== Abracl Costars family protein ABRACL, Rattus norvegicus ==

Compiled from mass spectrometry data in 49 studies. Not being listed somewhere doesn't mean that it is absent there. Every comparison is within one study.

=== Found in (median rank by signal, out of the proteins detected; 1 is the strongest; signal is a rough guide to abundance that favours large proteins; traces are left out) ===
cardiac fibroblasts [no. 330 of 2800 (1 study)]
NR8383 cells [no. 700 of 6000 (1 study)]
bone marrow mesenchymal stromal cells [no. 870 of 7300 (1 study)]
astrocytes [no. 490 of 2200 (2 studies, 260 to 720)]
primitive heart tube [no. 980 of 7100 (1 study)]
INS-1E cells [no. 1200 of 10000 (1 study)]
spinal dorsal horn [no. 480 of 1700 (1 study)]
testis [no. 780 of 4400 (2 studies, 580 to 980)]
thymus [no. 740 of 3800 (1 study)]
cultured neuronal cells [no. 990 of 6300 (1 study)]
ovary [no. 640 of 2400 (1 study)]
periodontal ligament [no. 320 of 600 (1 study)]
cardiomyocytes [no. 860 of 4000 (3 studies, 340 to 3700)]
C6 cells [no. 420 of 770 (1 study)]
lung [no. 1100 of 5100 (1 study)]
PC12 cells [no. 980 of 3700 (2 studies, 490 to 1500)]
left atrium [no. 1200 of 5600 (1 study)]
heart [no. 1100 of 4400 (3 studies, 970 to 1400)]
right atrium [no. 1300 of 5700 (1 study)]
colon [no. 730 of 1800 (1 study)]
heart primordium [no. 1600 of 7200 (1 study)]
medial prefrontal cortex [no. 1300 of 4500 (1 study)]
atrial cardiomyocytes [no. 1300 of 4400 (1 study)]
kidney [no. 1300 of 3800 (2 studies, 840 to 1800)]
right ventricle [no. 1600 of 5300 (1 study)]
bronchoalveolar lavage fluid [no. 760 of 1100 (1 study)]
primary hepatocytes [no. 1100 of 2200 (1 study)]
left ventricle [no. 1800 of 5400 (1 study)]
cortical neurons [no. 1500 of 3300 (2 studies, 1200 to 1900)]
brain [no. 1600 of 3000 (2 studies, 1300 to 1800)]
frontal cortex [no. 2200 of 5800 (2 studies, 1100 to 3300)]
INS-1 cells [no. 2100 of 5000 (1 study)]
spinal cord [no. 2600 of 6700 (2 studies, 2300 to 2900)]
neocortex [no. 1800 of 3300 (1 study)]
hippocampus [no. 2300 of 5200 (6 studies, 880 to 4400)]
liver [no. 2200 of 4100 (3 studies, 1100 to 2200)]
nucleus accumbens [no. 2700 of 5900 (2 studies, 1400 to 4000)]
oligodendrocyte precursor cells [no. 2200 of 3400 (1 study)]
submandibular gland [no. 2800 of 4700 (1 study)]
Sertoli cells [no. 2700 of 4400 (1 study)]

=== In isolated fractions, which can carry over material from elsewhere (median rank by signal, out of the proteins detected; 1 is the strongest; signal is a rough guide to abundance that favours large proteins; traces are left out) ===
INS-1E cells, cytoplasm [no. 450 of 6800 (1 study)]
cultured neuronal cells, culture medium [no. 710 of 2900 (1 study)]

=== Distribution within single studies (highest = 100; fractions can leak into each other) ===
testis 100, lung 85, kidney 48, skeletal muscle 37
tumor cell spheroids 100, angiotumoroids 60, microvascular fragment spheroids 47
fractions of INS-1E cells: cytoplasm 100, whole 29, membranes 1, nucleus 1

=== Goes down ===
angiotumoroid (tumor cells plus microvascular fragments) vs tumor cell spheroid, in angiotumoroids of primary rat breast tumor cells co-cultured with adipose-derived microvascular fragments in low-attachment culture vs spheroids of primary rat breast tumor cells grown in low-attachment culture: 1.5× (n=4)
bile acid diet (1% w/w, 10 days) vs control diet, in colonic epithelial cells isolated from male Wistar Munich rats: 1.4× (n=5)

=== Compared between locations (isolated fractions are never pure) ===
cytoplasm vs total lysate, in Rattus norvegicus INS-1E cells: 2.6× higher (n=3)
membrane fraction vs total lysate, in Rattus norvegicus INS-1E cells: 40× lower (n=3)
nucleus vs total lysate, in Rattus norvegicus INS-1E cells: 49× lower (n=3)
kidney vs liver, in Rattus norvegicus: 2.9× higher (n=3)
left atrium vs left ventricle, in heart tissue of rats: 1.8× higher (n=3)
lung vs kidney, in Rattus norvegicus: 1.7× higher (n=4)
testis vs kidney, in Rattus norvegicus: 2.2× higher (n=4)
testis vs liver, in Rattus norvegicus: 4.2× higher (n=3)